**Rattus norvegicus Thioredoxin, mitochondrial (Txn2)**

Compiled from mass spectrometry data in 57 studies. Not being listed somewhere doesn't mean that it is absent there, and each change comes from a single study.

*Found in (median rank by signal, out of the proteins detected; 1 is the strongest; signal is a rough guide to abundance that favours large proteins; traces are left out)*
  right ventricle: #460 of 3200 (2 studies, 340 to 590)
  left ventricle: #700 of 5400 (1 study)
  kidney tubules: #790 of 5900 (1 study)
  atrial cardiomyocytes: #710 of 4400 (1 study)
  glomerulus: #960 of 6200 (1 study)
  left atrium: #990 of 5600 (1 study)
  primary hepatocytes: #700 of 2200 (1 study)
  heart: #980 of 4000 (11 studies, middle half 720 to 1700)
  heart left ventricle: #900 of 3300 (2 studies, 510 to 1300)
  right atrium: #1200 of 5700 (1 study)
  muscle: #670 of 1400 (1 study)
  liver: #1100 of 3300 (11 studies, middle half 820 to 1500)
  INS-1 cells: #1600 of 4600 (1 study)
  spleen: #1200 of 2600 (1 study)
  kidney: #1600 of 4000 (6 studies, 720 to 3500)
  cardiomyocytes: #1600 of 4000 (3 studies, 830 to 2200)
  bone marrow mesenchymal stromal cells: #2200 of 7300 (1 study)
  spinal cord: #2200 of 6200 (3 studies, 2000 to 2700)
  skeletal muscle: #1500 of 2600 (2 studies, 650 to 2300)
  brain: #1800 of 3300 (7 studies, 520 to 2400)
  INS-1 832/13 cells: #1800 of 3200 (1 study)
  PC12 cells: #1900 of 3700 (2 studies, 1200 to 2700)
  cerebellum molecular layer: #2300 of 5100 (1 study)
  testis: #1800 of 2900 (3 studies, 1500 to 2100)
  frontal cortex: #2600 of 5800 (2 studies, 2400 to 2800)
  cerebellar white matter: #2400 of 4900 (1 study)
  submandibular gland: #2500 of 4700 (1 study)
  hippocampus: #2500 of 4800 (5 studies, 1800 to 4300)
  neocortex: #2100 of 3300 (1 study)
  medial amygdala: #2700 of 4500 (1 study)
  neurointermediate lobe of pituitary: #3900 of 7400 (2 studies, 3800 to 3900)
  INS-1E cells: #4600 of 10000 (1 study)
  lung: #3500 of 5100 (3 studies, 1600 to 4900)

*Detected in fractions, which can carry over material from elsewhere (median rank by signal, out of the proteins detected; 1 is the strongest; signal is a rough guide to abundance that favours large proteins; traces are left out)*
  juxtamedullary renal cortex, depleted of abundant proteins: #330 of 1500 (1 study)
  outer renal cortex, depleted of abundant proteins: #360 of 1500 (1 study)
  INS-1E cells, membranes: #2100 of 9300 (1 study)
  frontal cortex, synaptosomes: #2000 of 6700 (1 study)

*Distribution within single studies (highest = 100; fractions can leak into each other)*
  right ventricle 100, left ventricle 71, left atrium 41, right atrium 29
  heart 100, kidney 96, liver 88, skeletal muscle 82, down to lung 16
  kidney 100, skeletal muscle 53, lung 31, testis 25
  fractions of INS-1E cells: membranes 100, whole 41, nucleus 26

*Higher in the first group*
  liver of rats; ZSF1 obese HFpEF vs WKY control: 1.5x (n=5)

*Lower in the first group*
  neonatal rat ventricular myocytes in culture; Tbx18 transduction vs GFP transduction: 1.7x (n=5)

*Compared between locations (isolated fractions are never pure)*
  Rattus norvegicus; brain vs liver: 1.6x lower (n=3)
  Rattus norvegicus; kidney vs lung: 6.5x higher (n=8, technical repeats)
  Rattus norvegicus; lung vs kidney: 3.5x lower (n=4)
  Rattus norvegicus; skeletal muscle vs liver, both fresh frozen: 1.8x higher (n=4)
  heart tissue of rats; right atrium vs right ventricle: 3.1x lower (n=3)
  Rattus norvegicus; leg muscle vs kidney: 1.7x lower (n=4)
  Rattus norvegicus; testis vs liver, both fresh frozen: 2.3x lower (n=4)
  Rattus norvegicus; testis vs kidney: 3.8x lower (n=4)
  Rattus norvegicus; testis vs liver: 3x lower (n=3)